KLC4 – Kinesin light chain 4, Homo sapiens (entries 1 to 205 of 617)

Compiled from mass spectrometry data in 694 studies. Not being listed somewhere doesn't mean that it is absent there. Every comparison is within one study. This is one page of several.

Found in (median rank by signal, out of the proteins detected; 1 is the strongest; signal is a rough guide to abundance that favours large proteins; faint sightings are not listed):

metastatic pancreatic ductal adenocarcinoma tumor; rank 450 of 7000 (1 study)
induced neurons; rank 800 of 7600 (3 studies, 260 to 1800)
colon goblet cells; rank 820 of 6800 (1 study)
jejunal enterocytes; rank 820 of 6200 (1 study)
jejunal mucosa; rank 900 of 6400 (1 study)
intestine; rank 570 of 2400 (2 studies, 390 to 760)
kidney tubules; rank 960 of 5000 (1 study)
lymphoma cell lines; rank 1300 of 9100 (1 study)
liver spheroids; rank 1100 of 5900 (1 study)
pluripotent stem cell-derived neurons; rank 920 of 4100 (1 study)
pancreatic neuroendocrine neoplasm; rank 1300 of 7000 (1 study)
intestinal organoid monolayers (Homo sapiens with microbial community); rank 1300 of 6300 (1 study)
iPSC-derived neural cells; rank 1500 of 8300 (1 study)
kidney tubulointerstitium; rank 1300 of 6800 (1 study)
OE19 cells; rank 930 of 3200 (1 study)
lentoid bodies; rank 1500 of 8700 (1 study)
HT-29 cells; rank 1500 of 8300 (4 studies, 710 to 4700)
A-498 cells; rank 1500 of 7400 (1 study)
BT-474 cells; rank 1400 of 6100 (3 studies, 1100 to 2100)
KM12SM cells; rank 1400 of 6700 (1 study)
Flp-In T-REx 293 cells; rank 1600 of 8300 (1 study)
iPSC-derived retinal pigment epithelium; rank 1600 of 7600 (1 study)
iPSC-derived neuronal cells; rank 1600 of 7600 (1 study)
small intestine epithelium; rank 540 of 890 (1 study)
cholangiocytes; rank 1600 of 7500 (1 study)
C3A cells; rank 1100 of 3400 (1 study)
choroid plexus organoids; rank 1500 of 6300 (1 study)
transplanted colon organoids; rank 1300 of 4700 (1 study)
iPSC-derived cortical neurons; rank 1400 of 5500 (2 studies, 880 to 1900)
Caco-2 cells; rank 1400 of 5200 (5 studies, 410 to 2300)
medulla oblongata; rank 1000 of 2900 (1 study)
embryoid bodies; rank 1700 of 7200 (1 study)
exocrine pancreas parenchyma; rank 1500 of 5900 (1 study)
colorectal adenoma; rank 1400 of 5200 (2 studies, 1200 to 1700)
brain organoids (Homo sapiens with Oropouche virus); rank 1400 of 5200 (1 study)
KM12L4a cells; rank 1500 of 5600 (1 study)
COR-L24 cells; rank 1900 of 8500 (1 study)
KM12C cells; rank 1700 of 6800 (1 study)
ascending colon; rank 970 of 2300 (1 study)
seminal vesicle; rank 880 of 1800 (1 study)
ileum; rank 1200 of 3500 (1 study)
kidney cortex; rank 1600 of 6200 (1 study)
temporal lobe; rank 1300 of 3800 (1 study)
vertebra; rank 1600 of 5700 (1 study)
ARPE-19 cells; rank 1700 of 6600 (2 studies, 1300 to 2100)
colon mucosa; rank 1300 of 3700 (4 studies, 880 to 1500)
jejunal enteroids; rank 1700 of 6700 (1 study)
Merkel cell carcinoma xenograft tumor (Homo sapiens with Mus musculus); rank 2200 of 11000 (1 study)
medulloblastoma tumor; rank 1900 of 8300 (1 study)
medulloblastoma; rank 1900 of 7700 (2 studies)
colon; rank 1400 of 4400 (7 studies, 540 to 2400)
cerebral organoids; rank 1700 of 6100 (7 studies, 1300 to 2900)
kidney; rank 1400 of 4200 (4 studies, 1100 to 2400)
ileal surface epithelium; rank 720 of 1100 (1 study)
honeycomb cyst airway; rank 1300 of 3500 (1 study)
KBM-7 cells; rank 1900 of 7500 (1 study)
testis; rank 1700 of 5700 (1 study)
brain microvascular endothelial cells; rank 1500 of 4500 (4 studies, 1400 to 2300)
intestinal epithelial cell monolayers; rank 1700 of 5500 (1 study)
HaCaT cells (Homo sapiens with Human alphaherpesvirus 1); rank 1800 of 5800 (1 study)
DAOY cells; rank 1800 of 5900 (2 studies, 1400 to 2200)
stem cell-derived islets; rank 1600 of 4700 (1 study)
HepG2 cells; rank 1800 of 6000 (20 studies, middle half 1600 to 2300)
A2780 cells; rank 2000 of 7600 (2 studies, 1800 to 2300)
trophectoderm-like cells; rank 2200 of 8600 (1 study)
telencephalic organoids; rank 1800 of 5900 (1 study)
cortical organoids; rank 1700 of 4800 (5 studies, 740 to 2800)
pancreatic islets; rank 1700 of 5200 (2 studies, 1400 to 2100)
NB1 cells; rank 2200 of 8300 (2 studies)
colorectal tumor; rank 1700 of 5100 (4 studies, 1500 to 3500)
HepAD38 cells; rank 1600 of 4400 (1 study)
head and neck squamous cell carcinoma tumor; rank 2300 of 9200 (1 study)
small airway; rank 1300 of 2600 (1 study)
LS180 cells; rank 2600 of 11000 (1 study)
esophagus; rank 1900 of 5800 (3 studies, 1800 to 2600)
urine; rank 1200 of 2300 (2 studies, 980 to 1400)
luminal progenitor cells; rank 1900 of 5800 (1 study)
LGG275 astrocytoma cells; rank 1800 of 5300 (1 study)
AGS cells; rank 1800 of 5300 (3 studies, 1700 to 2400)
AsPC-1 cells; rank 1800 of 5300 (2 studies)
sperm; rank 1800 of 5000 (3 studies, 1100 to 2700)
Caco-2 cells (Homo sapiens with Severe acute respiratory syndrome coronavirus 2); rank 1800 of 5200 (3 studies, 690 to 2300)
colon organoids; rank 1900 of 5400 (2 studies, 1800 to 2000)
MCF10A cells; rank 2200 of 7400 (3 studies, 1700 to 4200)
ReN-derived astrocytes; rank 1300 of 2300 (1 study)
mesenchymal stem cells; rank 2300 of 7500 (1 study)
iPSC-derived midbrain dopaminergic neurons; rank 2200 of 6800 (2 studies, 760 to 3600)
MAST109 cells; rank 2500 of 8700 (1 study)
U2OS cells; rank 2300 of 7400 (9 studies, middle half 2100 to 3300)
SNU-387 cells; rank 2100 of 6300 (2 studies, 1900 to 2300)
enteroids; rank 2100 of 6300 (1 study)
Ishikawa cells; rank 2200 of 6800 (1 study)
frontal lobe; rank 1500 of 3000 (1 study)
MCF7-TR cells; rank 1500 of 3100 (1 study)
tumor; rank 2100 of 6200 (1 study)
iPSC-derived midbrain progenitor cells; rank 2200 of 6700 (1 study)
skull bone marrow; rank 1800 of 4300 (1 study)
hepatocyte spheroids; rank 1600 of 3700 (1 study)
HFFF-TERT fibroblasts (Homo sapiens with Human betaherpesvirus 5); rank 2300 of 7000 (2 studies, 2200 to 2300)
WaGa cells (Homo sapiens with Merkel cell polyomavirus); rank 1800 of 4200 (1 study)
Calu-3 cells (Homo sapiens with Severe acute respiratory syndrome coronavirus 2); rank 2400 of 7400 (3 studies, 2000 to 2500)
pancreas; rank 2000 of 5400 (4 studies, 1400 to 2400)
astrocytes; rank 1400 of 2400 (1 study)
midbrain organoids; rank 1800 of 4400 (2 studies, 1000 to 2600)
colon submucosa/wall; rank 1500 of 3000 (1 study)
pancreatic duct-like organoids; rank 2000 of 5200 (2 studies)
KM12 cells; rank 1800 of 4300 (1 study)
adrenal gland; rank 2300 of 6900 (2 studies, 1600 to 3100)
HaCaT cells; rank 2600 of 8400 (3 studies, 1800 to 3300)
kidney tubular epithelial cells; rank 2700 of 9200 (1 study)
MO3.13 cells; rank 1200 of 1700 (1 study)
TT cells; rank 2600 of 8100 (1 study)
patient-derived tumoroids; rank 2300 of 6600 (1 study)
blood; rank 1700 of 3400 (1 study)
pancreatic stroma; rank 2100 of 5300 (1 study)
Hs 578T cells; rank 2200 of 5600 (2 studies, 850 to 3500)
right atrium; rank 2100 of 5200 (2 studies, 1500 to 2700)
double-positive cells; rank 2200 of 5800 (1 study)
NCI-H660 cells; rank 2800 of 9500 (1 study)
VCaP cells; rank 2400 of 7100 (1 study)
adipocytes; rank 1800 of 3700 (2 studies, 1500 to 2100)
neural progenitor cells; rank 2500 of 7300 (3 studies, 1500 to 3400)
iPSC-derived cardiac cells; rank 2400 of 6800 (1 study)
ovarian tumor; rank 2500 of 7300 (3 studies, 2100 to 3100)
DLD-1 cells; rank 2400 of 6600 (5 studies, 1500 to 4400)
SaOS-2 cells; rank 2400 of 7000 (1 study)
BE(2)-C cells; rank 2200 of 5400 (2 studies)
MOLM-13 cells; rank 2400 of 6600 (2 studies, 1700 to 3100)
blood neutrophils; rank 1900 of 4200 (4 studies, 1200 to 2500)
hESC-derived organoids; rank 2500 of 7200 (1 study)
skull; rank 2100 of 5100 (1 study)
cerebellum; rank 1900 of 3900 (1 study)
Panc-1 cells; rank 2600 of 7500 (4 studies, 1300 to 4700)
motor cortex; rank 1700 of 3000 (1 study)
T-ALL cells; rank 2600 of 7500 (1 study)
liver metastasis; rank 2500 of 7000 (1 study)
A549-ACE2 cells; rank 2400 of 6300 (1 study)
NALM-6 cells; rank 2700 of 8100 (1 study)
JeKo-1 cells; rank 2200 of 5500 (1 study)
MD55A3 cells; rank 2600 of 7700 (1 study)
breast tumor; rank 2100 of 4900 (3 studies, 1800 to 2800)
BT-549 cells; rank 2500 of 7000 (3 studies, 1400 to 3200)
Ramos cells; rank 2500 of 6700 (2 studies, 1800 to 3200)
HMy2.C1R cells; rank 2700 of 7700 (1 study)
renal proximal tubular epithelial cells; rank 2700 of 7500 (1 study)
fibroblasts (Homo sapiens with Murine respirovirus); rank 2600 of 7300 (1 study)
Mast97 cells; rank 2900 of 8700 (1 study)
Calu-3 cells; rank 2700 of 7400 (2 studies, 2300 to 3000)
D283 Med cells; rank 3000 of 9600 (1 study)
lung tumor; rank 2500 of 6600 (3 studies, 2300 to 3300)
fibroblasts; rank 2700 of 7300 (1 study)
Huh7 cells; rank 2800 of 7900 (6 studies, 1600 to 3700)
KCNR cells; rank 2900 of 8700 (1 study)
VL-17A cells; rank 2400 of 6100 (1 study)
OVSAHO cells; rank 2200 of 5000 (1 study)
SU-DIPGXIII cells; rank 1600 of 2600 (1 study)
mesangial cells; rank 2600 of 6800 (1 study)
pancreatic tumor epithelium; rank 1800 of 3200 (1 study)
iPSC-derived dopaminergic neurons; rank 3000 of 8800 (1 study)
renal proximal tubular epithelial cells (Homo sapiens with BK polyomavirus); rank 2700 of 7500 (1 study)
MDA-MB-468 cells; rank 3000 of 8800 (2 studies, 2600 to 3400)
iPSC-derived astrocytes (Homo sapiens with JC polyomavirus); rank 2800 of 7600 (1 study)
T-REx-293 cells; rank 3000 of 8900 (1 study)
SH-SY5Y cells; rank 2800 of 7500 (11 studies, middle half 2100 to 2900)
KURAMOCHI cells; rank 2300 of 5100 (1 study)
cultured adipocytes; rank 2500 of 6000 (1 study)
HEK293 cells; rank 2700 of 7000 (33 studies, middle half 1900 to 3400)
glioma stem cells; rank 2700 of 7000 (3 studies, 2500 to 3100)
Kasumi-1 cells; rank 2100 of 4200 (1 study)
pelvis; rank 2400 of 5400 (1 study)
retinal pigment epithelium; rank 2700 of 7100 (1 study)
glioblastoma cells; rank 2800 of 7200 (3 studies, 1700 to 3700)
Huh1 cells; rank 2500 of 5900 (2 studies, 2400 to 2600)
UPMM2 cells; rank 1800 of 3000 (1 study)
foreskin fibroblasts; rank 2800 of 7200 (1 study)
urothelial cells (Homo sapiens with BK polyomavirus); rank 2900 of 7500 (1 study)
urothelial cells; rank 2900 of 7500 (1 study)
nasal epithelium ALI culture; rank 2200 of 4300 (1 study)
SW1990 cells; rank 2800 of 7000 (1 study)
synovial membrane; rank 2800 of 7000 (1 study)
MCF-7 cells; rank 2800 of 7100 (12 studies, middle half 2200 to 3400)
293T cells (Homo sapiens with Severe acute respiratory syndrome coronavirus 2); rank 2900 of 7600 (1 study)
EBC-1 cells; rank 2400 of 5000 (2 studies, 1600 to 3100)
HFF-1 cells; rank 2900 of 7200 (2 studies, 2000 to 3700)
platelets; rank 2100 of 3800 (2 studies, 1900 to 2200)
iPSC-derived neurons; rank 2800 of 6900 (5 studies, 1900 to 3400)
LS1034 cells; rank 3000 of 7900 (1 study)
HepaRG cells; rank 1600 of 2400 (1 study)
iPSC-derived microglia; rank 2800 of 6700 (2 studies, 2300 to 3300)
exocrine pancreas; rank 2600 of 5800 (2 studies, 2300 to 2800)
293T cells; rank 3000 of 7600 (1 study)
MV4-11 cells; rank 3100 of 8400 (2 studies, 2600 to 3600)
PeTa cells; rank 2100 of 3700 (1 study)
neurons; rank 2600 of 5800 (1 study)
nasal epithelium ALI culture (Homo sapiens with Severe acute respiratory syndrome coronavirus 2); rank 2200 of 4300 (1 study)
prefrontal cortex; rank 3200 of 8500 (1 study)
OVCAR-3 cells; rank 3200 of 8700 (2 studies, 2100 to 4300)
Flp-In 293 cells; rank 3000 of 7700 (1 study)
HEK293T cells; rank 2700 of 6300 (26 studies, middle half 2200 to 3500)
CD34+ hematopoietic stem/progenitor cells; rank 2900 of 7000 (1 study)
left ventricle; rank 2700 of 6200 (3 studies, 2200 to 2700)
HFFF-TERT fibroblasts (Homo sapiens with human cytomegalovirus); rank 3000 of 7300 (1 study)
MKL-1 cells (Homo sapiens with Merkel cell polyomavirus); rank 2200 of 3900 (1 study)
kidney organoids; rank 2200 of 3800 (2 studies, 1900 to 2400)
ABC-1 cells; rank 2000 of 3300 (1 study)